Lengsin (LGSN), Homo sapiens

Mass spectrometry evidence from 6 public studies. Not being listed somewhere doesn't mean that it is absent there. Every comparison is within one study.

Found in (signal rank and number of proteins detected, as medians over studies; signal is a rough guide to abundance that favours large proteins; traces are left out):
- lens: #58 of 880 (2 studies, 53 to 62)
- anterior lens capsule: #1700 of 5500 (1 study)

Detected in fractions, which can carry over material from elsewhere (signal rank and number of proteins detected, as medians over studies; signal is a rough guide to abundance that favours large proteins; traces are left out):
- lens, urea-insoluble fraction: #51 of 400 (1 study)

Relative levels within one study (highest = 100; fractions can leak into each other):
- RPMI-7951 cells 100, SK-MEL-1 cells 91, A375 cells 59, SK-MEL-3 cells 30, down to SH-4 cells 29
- fractions of neural stem cells: cytosol 100, whole 89, nucleus 21

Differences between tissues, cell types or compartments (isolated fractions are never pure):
- human neural stem cells; nucleus vs whole cell input: 4.2-fold lower (n=4)
- human neural stem cells; nucleus vs cytosol: 4.8-fold lower (n=4)